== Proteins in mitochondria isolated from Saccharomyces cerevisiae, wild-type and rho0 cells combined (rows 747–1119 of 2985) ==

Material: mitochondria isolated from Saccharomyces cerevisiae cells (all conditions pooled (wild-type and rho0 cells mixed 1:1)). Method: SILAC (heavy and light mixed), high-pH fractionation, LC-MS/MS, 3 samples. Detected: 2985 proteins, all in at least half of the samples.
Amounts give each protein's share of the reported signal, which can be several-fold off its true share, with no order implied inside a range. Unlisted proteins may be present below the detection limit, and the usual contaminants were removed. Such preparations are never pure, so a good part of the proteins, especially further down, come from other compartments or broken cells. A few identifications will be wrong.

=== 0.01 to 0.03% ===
ARS-binding factor 1 (ABF1): annotated in: nucleus; Actin-binding protein (ABP1): annotated in: cytoplasm and cytoskeleton; Adenylate kinase (ADK1): annotated in: cytoplasm and cytosol; Protein AFG1 (AFG1); Altered inheritance of mitochondria protein 46, mitochondrial (AIM46): annotated in: mitochondrion; Altered inheritance of mitochondria protein 6 (AIM6); Alpha-mannosidase (AMS1): annotated in: vacuole; Mannan polymerase II complex ANP1 subunit (ANP1): annotated in: endoplasmic reticulum and Golgi; D-arabinose dehydrogenase [NAD(P)+] heavy chain (ARA1): annotated in: cytoplasm.
Actin-related protein 2/3 complex subunit 5 (ARC15): annotated in: cytoplasm and cytoskeleton; Actin-related protein 2/3 complex subunit 4 (ARC19): annotated in: cytoplasm and cytoskeleton; Actin-related protein 2/3 complex subunit 1 (ARC40): annotated in: cytoplasm and cytoskeleton; Sterol O-acyltransferase 2 (ARE2): annotated in: endoplasmic reticulum; Probable NADPH:adrenodoxin oxidoreductase, mitochondrial (ARH1): annotated in: mitochondrion; Chorismate synthase ARO2 (ARO2); Probable metalloprotease ARX1 (ARX1): annotated in: cytoplasm and nucleus; Nucleoporin ASM4 (ASM4): annotated in: nucleus and nuclear pore complex; Autophagy-related protein 33 (ATG33): annotated in: mitochondrion.
Iron-sulfur clusters transporter ATM1, mitochondrial (ATM1): annotated in: mitochondrion; ATP synthase subunit J, mitochondrial (ATP18): annotated in: mitochondrion; GTPase-activating protein BEM2/IPL2 (BEM2); Protein transport protein BET1 (BET1): annotated in: Golgi and endoplasmic reticulum; Protein BFR2 (BFR2): annotated in: nucleus and nucleolus; Bile pigment transporter 1 (BPT1): annotated in: vacuole; UBP3-associated protein BRE5 (BRE5); Protein CAJ1 (CAJ1); Assembly factor CBP4 (CBP4): annotated in: mitochondrion.
Protein CCC1 (CCC1): annotated in: Golgi and vacuole; CCR4-Not complex 3'-5'-exoribonuclease subunit Ccr4 (CCR4): annotated in: cytoplasm and nucleus; T-complex protein 1 subunit gamma (CCT3): annotated in: cytoplasm; Cell division control protein 1 (CDC1): annotated in: membrane; Tyrosine-protein phosphatase CDC14 (CDC14): annotated in: nucleus and nucleolus; Cell division control protein 31 (CDC31): annotated in: nucleus and cytoplasm; Cell division control protein 42 (CDC42): annotated in: cell membrane; Chitin synthase 3 (CHS3): annotated in: cell membrane and bud neck; Cytochrome c oxidase assembly factor 3, mitochondrial (COA3): annotated in: mitochondrion.
Cytochrome c oxidase assembly factor 6 (COA6): annotated in: cytoplasm and nucleus; Atypical kinase COQ8, mitochondrial (COQ8): annotated in: mitochondrion; Cytochrome c oxidase assembly protein COX20, mitochondrial (COX20): annotated in: mitochondrion; Cytochrome c oxidase subunit 5A, mitochondrial (COX5A): annotated in: mitochondrion; Cytochrome c oxidase subunit 9, mitochondrial (COX9): annotated in: mitochondrion; Carboxypeptidase S (CPS1): annotated in: vacuole; Coronin-like protein (CRN1); Coupling of ubiquitin conjugation to ER degradation protein 1 (CUE1): annotated in: endoplasmic reticulum; CUE domain-containing protein CUE4 (CUE4): annotated in: cytoplasm and endoplasmic reticulum.
Cystathionine beta-synthase (CYS4); ATP-dependent RNA helicase DBP3 (DBP3): annotated in: nucleus and nucleolus; ATP-dependent RNA helicase DBP6 (DBP6): annotated in: nucleus and nucleolus; Asparagine--tRNA ligase, cytoplasmic (DED81): annotated in: cytoplasm and cytosol; DER1-like family member protein 1 (DFM1): annotated in: endoplasmic reticulum; Phospholipid-transporting ATPase DNF2 (DNF2): annotated in: cell membrane; Protein DOP1 (DOP1): annotated in: Golgi; Aspartate--tRNA ligase, cytoplasmic (DPS1): annotated in: cytoplasm; Cys-Gly metallodipeptidase DUG1 (DUG1): annotated in: cytoplasm and mitochondrion.
Protein ECM19 (ECM19): annotated in: mitochondrion; EH domain-containing and endocytosis protein 1 (EDE1): annotated in: cytoplasm; Protein EFR3 (EFR3); Nascent polypeptide-associated complex subunit beta-1 (EGD1): annotated in: cytoplasm and nucleus; Fatty acid elongase 1 (ELO1): annotated in: endoplasmic reticulum; Ribosome biogenesis protein ENP2 (ENP2): annotated in: nucleus and nucleolus; Delta(24(24(1)))-sterol reductase ERG4 (ERG4): annotated in: endoplasmic reticulum; Protein ERP6 (ERP6): annotated in: endoplasmic reticulum; Mitochondrial FAD-linked sulfhydryl oxidase ERV1 (ERV1): annotated in: mitochondrion.
Protein disulfide-isomerase EUG1 (EUG1): annotated in: endoplasmic reticulum; Iron transport multicopper oxidase FET3 (FET3): annotated in: cell membrane; Protein FMP25, mitochondrial (FMP25): annotated in: mitochondrion; Protein FMP27, mitochondrial (FMP27): annotated in: cell membrane and endoplasmic reticulum; Protein FMP42 (FMP42): annotated in: vacuole; Folic acid synthesis protein FOL1 (FOL1): annotated in: mitochondrion; GTP cyclohydrolase 1 (FOL2); FK506-binding protein 1 (FPR1): annotated in: cytoplasm and mitochondrion; Putative Xaa-Pro aminopeptidase FRA1 (FRA1): annotated in: cytoplasm.
Eukaryotic translation initiation factor 5B (FUN12): annotated in: cytoplasm; ARF guanine-nucleotide exchange factor 2 (GEA2): annotated in: cytoplasm and cytosol; Guanine nucleotide-binding protein alpha-1 subunit (GPA1): annotated in: cell membrane and endosome membrane; 1,3-beta-glucan synthase component GSC2 (GSC2): annotated in: membrane; GTP-binding nuclear protein GSP1/CNR1 (GSP1/GSP2): annotated in: nucleus; Glucosidase 2 subunit beta (GTB1): annotated in: endoplasmic reticulum; Glutathione S-transferase 1 (GTT1): annotated in: endoplasmic reticulum; Glutathione transferase 3 (GTT3): annotated in: nucleus; Membrane-bound O-acyltransferase GUP1 (GUP1): annotated in: cell membrane and endoplasmic reticulum.
Glutamate--tRNA ligase, cytoplasmic (GUS1): annotated in: cytoplasm and mitochondrion; Heterogeneous nuclear rnp K-like protein 2 (HEK2): annotated in: cytoplasm and p-body; 3-hydroxy-3-methylglutaryl-coenzyme A reductase 2 (HMG2): annotated in: endoplasmic reticulum and nucleus; Putative glycosyltransferase HOC1 (HOC1): annotated in: Golgi; Aspartate-semialdehyde dehydrogenase (HOM2): annotated in: cytoplasm and cytosol; Serine/threonine-protein kinase HRK1 (HRK1): annotated in: cytoplasm; Heat shock protein 26 (HSP26); Heat shock protein 42 (HSP42); Histidine--tRNA ligase, mitochondrial (HTS1): annotated in: cytoplasm and mitochondrion.
Low-affinity glucose transporter HXT4 (HXT4): annotated in: cell membrane; Glutathione peroxidase-like peroxiredoxin HYR1 (HYR1): annotated in: cytoplasm and mitochondrion; Iron-sulfur cluster assembly factor IBA57, mitochondrial (IBA57): annotated in: mitochondrion; Translation initiation factor IF-2, mitochondrial (IFM1): annotated in: mitochondrion; Isoleucine--tRNA ligase, cytoplasmic (ILS1): annotated in: cytoplasm; Large ribosomal subunit protein mL49 (IMG2): annotated in: mitochondrion; Inositol phosphosphingolipids phospholipase C (ISC1): annotated in: endoplasmic reticulum and mitochondrion; Isoleucine--tRNA ligase, mitochondrial (ISM1): annotated in: mitochondrion; J-type co-chaperone JAC1, mitochondrial (JAC1): annotated in: mitochondrion.
Importin beta-like protein KAP120 (KAP120): annotated in: cytoplasm and nucleus; Importin subunit beta-4 (KAP123): annotated in: cytoplasm and nucleus; Kelch repeat-containing protein 1 (KEL1); Protein KRI1 (KRI1): annotated in: nucleus and nucleolus; Probable mannosyltransferase KTR4 (KTR4): annotated in: membrane; Ceramide synthase LAC1 (LAC1): annotated in: endoplasmic reticulum; Ceramide synthase LAG1 (LAG1): annotated in: endoplasmic reticulum; Sphingoid long chain base kinase 4 (LCB4): annotated in: cell membrane and endoplasmic reticulum; Phospholipid-transporting ATPase accessory subunit LEM3 (LEM3): annotated in: cell membrane.
Deoxyhypusine hydroxylase (LIA1): annotated in: cytoplasm and nucleus; Endoplasmic reticulum junction formation protein lunapark (LNP1): annotated in: endoplasmic reticulum; Phospholipid:diacylglycerol acyltransferase (LRO1): annotated in: endoplasmic reticulum and nucleus; Protein LSM12 (LSM12): annotated in: cytoplasm and nucleus; LSM complex subunit LSM2 (LSM2): annotated in: nucleus and nucleolus; LSM complex subunit LSM5 (LSM5): annotated in: nucleus and nucleolus; GPI ethanolamine phosphate transferase 1 (MCD4): annotated in: endoplasmic reticulum and Golgi; DNA replication licensing factor MCM3 (MCM3): annotated in: nucleus; ABC1 family protein MCP2 (MCP2): annotated in: mitochondrion.
Mitochondrial division protein 1 (MDV1): annotated in: mitochondrion; Homocysteine/cysteine synthase (MET17): annotated in: cytoplasm; Protein MGR2 (MGR2): annotated in: membrane; MICOS complex subunit MIC10 (MIC10): annotated in: mitochondrion; MICOS complex subunit MIC12 (MIC12): annotated in: mitochondrion; MICOS complex subunit MIC27 (MIC27): annotated in: mitochondrion; Mitochondrial intermembrane space cysteine motif-containing protein MIX17 (MIX17): annotated in: mitochondrion; Myosin light chain 1 (MLC1): annotated in: bud neck and bud tip; Protein MLP2 (MLP2): annotated in: nucleus and cytoplasm.
Probable alpha-1,6-mannosyltransferase MNN10 (MNN10): annotated in: endoplasmic reticulum and Golgi; Mannan polymerase complexes subunit MNN9 (MNN9): annotated in: endoplasmic reticulum and Golgi; Mitochondrial pyruvate carrier 1 (MPC1): annotated in: mitochondrion; Protein disulfide-isomerase MPD1 (MPD1): annotated in: endoplasmic reticulum; Protein disulfide isomerase MPD2 (MPD2): annotated in: endoplasmic reticulum; RNA-binding protein MRN1 (MRN1): annotated in: cytoplasm; Small ribosomal subunit protein mS27 (MRP13): annotated in: mitochondrion; Small ribosomal subunit protein uS2m (MRP4): annotated in: mitochondrion; Large ribosomal subunit protein uL10m (MRPL11): annotated in: mitochondrion.
Large ribosomal subunit protein uL11m (MRPL19): annotated in: mitochondrion; Large ribosomal subunit protein mL40 (MRPL28): annotated in: mitochondrion; Large ribosomal subunit protein uL24m (MRPL40): annotated in: mitochondrion; Large ribosomal subunit protein uL5m (MRPL7): annotated in: mitochondrion; Large ribosomal subunit protein bL17m (MRPL8): annotated in: mitochondrion; Small ribosomal subunit protein mS45 (MRPS35): annotated in: mitochondrion; Lysine--tRNA ligase, mitochondrial (MSK1): annotated in: mitochondrion; Outer mitochondrial transmembrane helix translocase (MSP1): annotated in: mitochondrion and peroxisome; Tryptophan--tRNA ligase, mitochondrial (MSW1): annotated in: mitochondrion.
Mitochondrial translation optimization protein 1 (MTO1): annotated in: mitochondrion; ATP-dependent RNA helicase DOB1 (MTR4): annotated in: nucleus; Myosin-3 (MYO3): annotated in: cytoplasm and cytoskeleton; Small ribosomal subunit protein uS4m (NAM9): annotated in: mitochondrion; Nucleosome assembly protein (NAP1): annotated in: cytoplasm and nucleus; Putative N-terminal acetyltransferase 2 (NAT2): annotated in: cytoplasm; Endonuclease NBR9 (NBR9): annotated in: cytoplasm; Non-classical export protein 2 (NCE102): annotated in: cell membrane; NPC intracellular sterol transporter 1-related protein 1 (NCR1): annotated in: vacuole.
Na(+)/H(+) antiporter (NHA1): annotated in: cell membrane; Non-histone chromosomal protein 6A (NHP6A): annotated in: nucleus and chromosome; Eukaryotic translation initiation factor 3 subunit C (NIP1): annotated in: cytoplasm; Nucleolar complex-associated protein 3 (NOC3): annotated in: nucleus and nucleolus; Nucleolar protein 13 (NOP13): annotated in: nucleus and nucleolus; Nucleolar protein 9 (NOP9): annotated in: nucleus and nucleolus; Serine/arginine (SR)-type shuttling mRNA binding protein NPL3 (NPL3): annotated in: cytoplasm and nucleus; Nucleoporin NUP100/NSP100 (NUP100): annotated in: nucleus and nuclear pore complex; Nucleoporin NUP159 (NUP159): annotated in: nucleus and nuclear pore complex.
Mitochondrial ornithine transporter 1 (ORT1): annotated in: mitochondrion; Fumarate reductase 2 (OSM1): annotated in: mitochondrion; Dolichyl-diphosphooligosaccharide--protein glycosyltransferase subunit OST2 (OST2): annotated in: endoplasmic reticulum; Polyamine N-acetyltransferase 1 (PAA1): annotated in: cytoplasm; Deadenylation-dependent mRNA-decapping factor PAT1 (PAT1): annotated in: cytoplasm and nucleus; Uncharacterized oxidoreductase YNL181W (PBR1): annotated in: endoplasmic reticulum; ATP-dependent permease PDR12 (PDR12): annotated in: cell membrane; Peroxisomal biogenesis factor 3 (PEX3): annotated in: peroxisome; Peroxisomal membrane protein PEX30 (PEX30): annotated in: peroxisome.
Repressible alkaline phosphatase (PHO8): annotated in: vacuole and cytoplasm; Inorganic phosphate transporter PHO86 (PHO86): annotated in: membrane; Mitochondrial phosphate carrier protein 2 (PIC2): annotated in: mitochondrion; Dolichyl-phosphate-mannose--protein mannosyltransferase 6 (PMT6): annotated in: endoplasmic reticulum; Nicotinamidase (PNC1): annotated in: cytoplasm and nucleus; FACT complex subunit POB3 (POB3): annotated in: nucleus and chromosome; Nucleoporin POM34 (POM34): annotated in: nucleus and nuclear pore complex; Serine/threonine-protein phosphatase PP-Z1 (PPZ1); Proteasome subunit alpha type-3 (PRE9): annotated in: cytoplasm and nucleus.
Ribose-phosphate pyrophosphokinase 1 (PRS1): annotated in: cytoplasm; Protein phosphatase 2C homolog 7, mitochondrial (PTC7): annotated in: mitochondrion; mRNA-binding protein PUF3 (PUF3): annotated in: mitochondrion and cytoplasm; Periodic tryptophan protein 1 (PWP1); Cytochrome b-c1 complex subunit 10, mitochondrial (QCR10): annotated in: mitochondrion; Ribosome-interacting GTPase 2 (RBG2): annotated in: cytoplasm; rRNA processing protein RCL1 (RCL1): annotated in: nucleus and nucleolus; Coatomer subunit zeta (RET3): annotated in: cytoplasm and Golgi; GTP-binding protein RHO5 (RHO5): annotated in: membrane and mitochondrion.
Ribosome biogenesis protein RLP7 (RLP7): annotated in: nucleus and nucleolus; Ribonucleoside-diphosphate reductase small chain 1 (RNR2): annotated in: nucleus; DNA-directed RNA polymerase I subunit RPA34 (RPA34): annotated in: nucleus and nucleolus; DNA-directed RNA polymerase II subunit RPB2 (RPB2): annotated in: nucleus; DNA-directed RNA polymerases I, II, and III subunit RPABC1 (RPB5): annotated in: nucleus; DNA-directed RNA polymerases I, II, and III subunit RPABC3 (RPB8): annotated in: nucleus; Large ribosomal subunit protein uL24A (RPL26A): annotated in: cytoplasm; Large ribosomal subunit protein eL42B (RPL42B/RPL42A): annotated in: cytoplasm; Large ribosomal subunit protein uL4A (RPL4A): annotated in: cytoplasm and nucleus.
Large ribosomal subunit protein eL8A (RPL8A): annotated in: cytoplasm; Large ribosomal subunit protein uL6A (RPL9A): annotated in: cytoplasm; 26S proteasome regulatory subunit RPN2 (RPN2); Ribosomal RNA-processing protein 1 (RRP1): annotated in: nucleus and nucleolus; ATP-dependent rRNA helicase RRP3 (RRP3): annotated in: nucleus; Ribosomal RNA-processing protein 9 (RRP9): annotated in: nucleus and nucleolus; Chromatin structure-remodeling complex protein RSC3 (RSC3): annotated in: nucleus; Chromatin structure-remodeling complex protein RSC58 (RSC58): annotated in: nucleus; Small ribosomal subunit protein mS35 (RSM24): annotated in: mitochondrion.
Ras-related protein RSR1 (RSR1): annotated in: cell membrane; Reticulon-like protein 2 (RTN2): annotated in: endoplasmic reticulum; Regulator of Ty1 transposition protein 102 (RTT102): annotated in: nucleus; Reduced viability upon starvation protein 161 (RVS161): annotated in: cytoplasm and cytoskeleton; Reduced viability upon starvation protein 167 (RVS167): annotated in: cytoplasm and cytoskeleton; Fimbrin (SAC6); S-adenosylmethionine synthase 2 (SAM2); S-adenosylmethionine permease SAM3 (SAM3): annotated in: membrane and endoplasmic reticulum; Sorting assembly machinery 35 kDa subunit (SAM35): annotated in: mitochondrion.
Something about silencing protein 10 (SAS10): annotated in: nucleus and nucleolus; Protein transport protein SBH2 (SBH2): annotated in: endoplasmic reticulum; Proteasome subunit alpha type-1 (SCL1): annotated in: cytoplasm and nucleus; Glycerol-3-phosphate O-acyltransferase 1 (SCT1): annotated in: endoplasmic reticulum; Probable family 17 glucosidase SCW4 (SCW4): annotated in: secreted and cell wall; Succinate dehydrogenase [ubiquinone] cytochrome b small subunit, mitochondrial (SDH4): annotated in: mitochondrion; Succinate dehydrogenase assembly factor 2, mitochondrial (SDH5): annotated in: mitochondrion; Succinate dehydrogenase assembly factor 3, mitochondrial (SDH7): annotated in: mitochondrion; Signal peptidase complex catalytic subunit SEC11 (SEC11): annotated in: endoplasmic reticulum.
Guanine nucleotide-exchange factor SEC12 (SEC12): annotated in: endoplasmic reticulum and Golgi; SEC14 cytosolic factor (SEC14): annotated in: Golgi and cytoplasm; Protein transport protein SEC22 (SEC22): annotated in: membrane and endoplasmic reticulum; Translocation protein SEC72 (SEC72): annotated in: cytoplasm; Putative guanine nucleotide-exchange factor SED4 (SED4): annotated in: endoplasmic reticulum and Golgi; Serine--tRNA ligase, cytoplasmic (SES1): annotated in: cytoplasm and cytosol; SED5-binding protein 2 (SFB2): annotated in: cytoplasm and Golgi; SED5-binding protein 3 (SFB3): annotated in: cytoplasm and Golgi; Secretory component protein SHR3 (SHR3): annotated in: endoplasmic reticulum.
Cytochrome oxidase assembly protein SHY1 (SHY1): annotated in: mitochondrion; Actin cytoskeleton-regulatory complex protein SLA1 (SLA1): annotated in: nucleus and cell membrane; Protein SLA2 (SLA2): annotated in: cell membrane and cytoplasm; Phosphatidylinositol 4,5-bisphosphate-binding protein SLM1 (SLM1): annotated in: cell membrane; Structural maintenance of chromosomes protein 3 (SMC3): annotated in: nucleus and chromosome; Ubiquitin-like protein SMT3 (SMT3); Protein SOF1 (SOF1): annotated in: nucleus and nucleolus; Signal peptidase complex subunit 1 (SPC1): annotated in: endoplasmic reticulum; Signal peptidase complex subunit 2 (SPC2): annotated in: endoplasmic reticulum.
Spindle pole body component SPC42 (SPC42): annotated in: nucleus and cytoplasm; Phospholipase D1 (SPO14); Transcription elongation factor SPT5 (SPT5): annotated in: nucleus and mitochondrion; Inner nuclear membrane protein SRC1 (SRC1): annotated in: nucleus; Importin subunit alpha (SRP1): annotated in: cytoplasm and perinuclear region; Signal recognition particle receptor subunit beta (SRP102): annotated in: endoplasmic reticulum; Signal recognition particle subunit SRP14 (SRP14): annotated in: cytoplasm and nucleus; Signal recognition particle subunit SRP21 (SRP21): annotated in: cytoplasm and nucleus; Heat shock protein homolog SSE2 (SSE2).
Meiotic mRNA stability protein kinase SSN3 (SSN3): annotated in: nucleus; Protein SSO1 (SSO1): annotated in: membrane; Guanine nucleotide-binding protein subunit beta (STE4); Eukaryotic translation initiation factor eIF-1 (SUI1); Eukaryotic peptide chain release factor GTP-binding subunit (SUP35): annotated in: cytoplasm; Protein SUR7 (SUR7): annotated in: cell membrane; Transcription initiation factor TFIID subunit 14 (TAF14): annotated in: nucleus; SAGA complex/transcription factor TFIID complex subunit TAF5 (TAF5): annotated in: nucleus; SAGA complex/transcription factor TFIID complex subunit TAF6 (TAF6): annotated in: nucleus and cytoplasm.
Valine/tyrosine/tryptophan amino-acid permease 1 (TAT1): annotated in: membrane; Transcription factor tau 131 kDa subunit (TFC4): annotated in: nucleus; Threonine--tRNA ligase, cytoplasmic (THS1): annotated in: cytoplasm; Eukaryotic initiation factor 4F subunit p130 (TIF4632): annotated in: cytoplasm; Eukaryotic translation initiation factor 5 (TIF5); Mitochondrial import inner membrane translocase subunit TIM21 (TIM21): annotated in: mitochondrion; Mitochondrial import inner membrane translocase subunit TIM22 (TIM22): annotated in: mitochondrion; Mitochondrial import receptor subunit TOM7 (TOM7): annotated in: mitochondrion; DNA topoisomerase 1 (TOP1): annotated in: nucleus and nucleolus.
Polyamine transporter 3 (TPO3): annotated in: cell membrane; Alpha,alpha-trehalose-phosphate synthase [UDP-forming] 56 kDa subunit (TPS1): annotated in: cytoplasm; Trehalose-phosphatase (TPS2): annotated in: cytoplasm; tRNA (guanine(26)-N(2))-dimethyltransferase, mitochondrial (TRM1): annotated in: mitochondrion and nucleus; Peroxiredoxin TSA1 (TSA1): annotated in: cytoplasm; 3-ketodihydrosphingosine reductase TSC10 (TSC10): annotated in: endoplasmic reticulum; Serine palmitoyltransferase-regulating protein TSC3 (TSC3): annotated in: endoplasmic reticulum; S-adenosyl-L-methionine-dependent tRNA 4-demethylwyosine synthase (TYW1): annotated in: endoplasmic reticulum; Orotate phosphoribosyltransferase 1 (URA5).
CTP synthase 1 (URA7); Nucleolar pre-ribosomal-associated protein 1 (URB1): annotated in: nucleus and nucleolus; Nucleolar pre-ribosomal-associated protein 2 (URB2): annotated in: nucleus and nucleolus; U1 SNP1-associating protein 1 (USA1): annotated in: endoplasmic reticulum; U3 small nucleolar RNA-associated protein 18 (UTP18): annotated in: nucleus and nucleolus; U3 small nucleolar RNA-associated protein 21 (UTP21): annotated in: nucleus and nucleolus; U3 small nucleolar RNA-associated protein 25 (UTP25): annotated in: nucleus and nucleolus; U3 small nucleolar RNA-associated protein 5 (UTP5): annotated in: nucleus and nucleolus; U3 small nucleolar RNA-associated protein 6 (UTP6): annotated in: nucleus and nucleolus.
Vacuolar calcium ion transporter (VCX1): annotated in: vacuole; Vacuolar import and degradation protein 27 (VID27): annotated in: cytoplasm; V-type proton ATPase subunit E (VMA4): annotated in: vacuole; Intermembrane lipid transfer protein VPS13 (VPS13): annotated in: endosome membrane and mitochondrion; Vacuolar protein sorting-associated protein 21 (VPS21): annotated in: endosome membrane and mitochondrion; DnaJ protein homolog XDJ1 (XDJ1): annotated in: mitochondrion; Probable thioesterase YBR096W (YBR096W); Uncharacterized protein YCR043C (YCR043C); Uncharacterized protein YDR476C (YDR476C): annotated in: endoplasmic reticulum.
Frataxin homolog, mitochondrial (YFH1): annotated in: mitochondrion; Uncharacterized membrane protein YGL140C (YGL140C): annotated in: membrane; Uncharacterized membrane protein YGR026W (YGR026W): annotated in: cell membrane; Eukaryotic translation initiation factor 2A (YGR054W); Prenylated Rab acceptor 1 (YIP3): annotated in: Golgi and peroxisome; Probable intramembrane protease YKL100C (YKL100C): annotated in: membrane and endoplasmic reticulum; Mitochondrial glycine transporter YMC1 (YMC1): annotated in: mitochondrion; Uncharacterized protein YMR295C (YMR295C); Alpha-ketoglutarate dehydrogenase subunit 4, mitochondrial (YMR31): annotated in: mitochondrion.
Uncharacterized protein YNR040W (YNR040W); Protein OS-9 homolog (YOS9): annotated in: endoplasmic reticulum; Uncharacterized mitochondrial outer membrane protein YPR098C (YPR098C): annotated in: mitochondrion; Uncharacterized TLC domain-containing protein YPR114W (YPR114W): annotated in: endoplasmic reticulum; GTP-binding protein YPT31/YPT8 (YPT31): annotated in: Golgi; GTP-binding protein YPT6 (YPT6): annotated in: cell membrane; Protein YRO2 (YRO2): annotated in: membrane; Glucose-6-phosphate 1-dehydrogenase (ZWF1).

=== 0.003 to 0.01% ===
Chitobiosyldiphosphodolichol beta-mannosyltransferase (ALG1): annotated in: endoplasmic reticulum; Peroxisomal adenine nucleotide transporter 1 (ANT1): annotated in: peroxisome; tRNA-aminoacylation cofactor ARC1 (ARC1): annotated in: cytoplasm; Leu/Val/Ile amino-acid permease (BAP2): annotated in: cell membrane; Protein BMH2 (BMH2): annotated in: cytoplasm and nucleus; 5-demethoxyubiquinone hydroxylase, mitochondrial (CAT5): annotated in: mitochondrion; 3-oxoacyl-[acyl-carrier-protein] synthase homolog (CEM1): annotated in: mitochondrion; Proteasome-interacting protein CIC1 (CIC1): annotated in: nucleus and nucleolus; MIOREX complex component 2 (COQ11): annotated in: mitochondrion; Cytochrome c oxidase subunit 5B, mitochondrial (COX5B): annotated in: mitochondrion; Protein CASP (COY1): annotated in: Golgi; Protein transport protein DSL1 (DSL1): annotated in: endoplasmic reticulum; Small ribosomal subunit protein mS47 (EHD3): annotated in: mitochondrion; Factor arrest protein 8 (FAR8): annotated in: cytoplasm and endoplasmic reticulum; Iron transport multicopper oxidase FET5 (FET5): annotated in: cell membrane; Glycerol-3-phosphate dehydrogenase [NAD(+)] 2, mitochondrial (GPD2): annotated in: cytoplasm and mitochondrion; Protein HLJ1 (HLJ1); Choline transporter (HNM1): annotated in: membrane; Inclusion body clearance protein IML2 (IML2): annotated in: cytoplasm and nucleus; Inner membrane assembly complex subunit 17 (INA17): annotated in: mitochondrion; F(1)-ATPase inhibitor IF(1), mitochondrial (INH1): annotated in: mitochondrion; KRR1 small subunit processome component (KRR1): annotated in: nucleus and nucleolus; Membrane-anchored lipid-binding protein LAM6 (LAM6): annotated in: endoplasmic reticulum.
U3 small nucleolar ribonucleoprotein protein LCP5 (LCP5): annotated in: nucleus and nucleolus; 3-isopropylmalate dehydratase (LEU1); Protein MAK16 (MAK16): annotated in: nucleus; ATP-dependent permease MDL1, mitochondrial (MDL1): annotated in: mitochondrion; U3 small nucleolar RNA-associated protein MPP10 (MPP10): annotated in: nucleus and nucleolus; Small ribosomal subunit protein uS15m (MRPS28): annotated in: mitochondrion; Myosin-1 (MYO1); Myosin-2 (MYO2): annotated in: bud neck and bud tip; Mitochondrial zinc maintenance protein 1, mitochondrial (MZM1): annotated in: mitochondrion; Non-histone chromosomal protein 6B (NHP6B): annotated in: nucleus and chromosome; Outer spore wall protein 7 (OSW7); Protein PBN1 (PBN1): annotated in: endoplasmic reticulum; NADH kinase POS5, mitochondrial (POS5): annotated in: mitochondrion; Partitioning protein REP2 (REP2): annotated in: nucleus; Coatomer subunit delta (RET2): annotated in: cytoplasm and Golgi; GTP-binding protein RHO2 (RHO2): annotated in: cell membrane; Ribosome biogenesis protein RPF2 (RPF2): annotated in: nucleus and nucleolus; 26S proteasome regulatory subunit RPN1 (RPN1); Chromatin structure-remodeling complex subunit RSC9 (RSC9): annotated in: nucleus; Small ribosomal subunit protein mS29 (RSM23): annotated in: mitochondrion; S-adenosylmethionine synthase 1 (SAM1); Nucleotide exchange factor SIL1 (SIL1): annotated in: endoplasmic reticulum; Protein SLY1 (SLY1): annotated in: cytoplasm and membrane.
Heat shock protein SSA4 (SSA4): annotated in: cytoplasm; Protein SVP26 (SVP26): annotated in: Golgi; Tafazzin (TAZ1): annotated in: mitochondrion; T-complex protein 1 subunit alpha (TCP1): annotated in: cytoplasm; Protein transport protein TIP20 (TIP20): annotated in: endoplasmic reticulum; Serine/threonine-protein kinase TOR1 (TOR1): annotated in: cell membrane and vacuole; Uncharacterized membrane protein TOS7 (TOS7): annotated in: vacuole and cell membrane; Tubulin beta chain (TUB2): annotated in: cytoplasm and cytoskeleton; Protein VHS2 (VHS2): annotated in: cytoplasm; t-SNARE VTI1 (VTI1): annotated in: prevacuolar compartment membrane and Golgi; WD repeat-containing protein YMR102C (YMR102C); Uncharacterized vacuolar membrane protein YNL115C (YNL115C): annotated in: vacuole; Cargo-transport protein YPP1 (YPP1): annotated in: cytoplasmic granule and cell membrane.